Title: APX3 Probable L-ascorbate peroxidase 3, peroxisomal in Oryza sativa

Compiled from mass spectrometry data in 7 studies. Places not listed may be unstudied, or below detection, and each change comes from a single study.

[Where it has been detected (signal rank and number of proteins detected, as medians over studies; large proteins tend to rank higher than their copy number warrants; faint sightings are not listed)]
  leaf  rank 2500 of 6800 (6 studies, 510 to 4800)
  shoot  rank 2400 of 4300 (1 study)
  shoot (Oryza sativa with Rhizoctonia solani)  rank 2500 of 4300 (1 study)